**SCO4190 – GntR-family transcriptional regulator, Streptomyces coelicolor**

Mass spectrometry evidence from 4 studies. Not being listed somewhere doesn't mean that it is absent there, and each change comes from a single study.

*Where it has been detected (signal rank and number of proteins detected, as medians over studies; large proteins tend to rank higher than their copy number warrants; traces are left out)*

cultured cells [#1000 of 2000 (4 studies, 260 to 1400)]

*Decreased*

strain 2H1I vs wild type [Streptomyces coelicolor colonies grown on SFM agar]: 1.9x (n=3)
strain 9H1A vs wild type [Streptomyces coelicolor colonies grown on SFM agar]: 2x (n=3)